# Cartpt (Cocaine- and amphetamine-regulated transcript protein) in Mus musculus

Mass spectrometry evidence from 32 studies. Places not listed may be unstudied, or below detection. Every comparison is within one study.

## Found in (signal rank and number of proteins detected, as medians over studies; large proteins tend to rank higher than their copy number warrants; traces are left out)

- cerebrospinal fluid  rank 580 of 1500 (4 studies, 430 to 860)
- hypothalamus  rank 1600 of 6300 (5 studies, 50 to 2800)
- neuroblastoma tumor  rank 1900 of 8200 (2 studies, 1800 to 2000)
- stomach  rank 2000 of 7700 (3 studies, 1900 to 2700)
- retina  rank 1600 of 4400 (5 studies, 910 to 2100)
- striatum  rank 2200 of 6100 (2 studies, 1000 to 3500)
- large intestine  rank 2700 of 7300 (1 study)
- hippocampus  rank 3300 of 6500 (3 studies, 150 to 4400)
- colon  rank 4500 of 8800 (1 study)
- cortical neurons  rank 4700 of 8600 (1 study)
- brain  rank 4100 of 6100 (3 studies, 2300 to 4500)
- thalamus  rank 5800 of 8800 (1 study)

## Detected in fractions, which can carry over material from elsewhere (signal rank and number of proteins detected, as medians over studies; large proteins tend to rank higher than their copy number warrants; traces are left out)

- brain, peptide fraction (molecular weight cut-off filtrate)  rank 87 of 630 (1 study)

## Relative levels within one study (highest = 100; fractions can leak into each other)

- stomach 100, large intestine 74, small intestine 53, brain 37
- tectum 100, striatum 77, olfactory bulb 49, septum 43, down to hippocampus 10

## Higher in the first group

- brain of C57BL/6J mice; 4 weeks vs 1 week of age: 1.8x (n=9)
- pancreatic islets of female mice; beta-cell Vps41 knockout vs floxed control: 4.3x (n=3)
- retinas of young adult C57BL/6J mice raised in the dark until P28 then in cyclic light; rd10 retinal degeneration vs wild type: 1.7x (n=6)

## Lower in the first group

- cerebrospinal fluid of mice; 18 months vs 3 months of age, A30P transgenic: 2.1x (n=6)
- mouse MIN6 pancreatic beta-cells; Tmed6 knockdown vs control: 1.8x (n=4)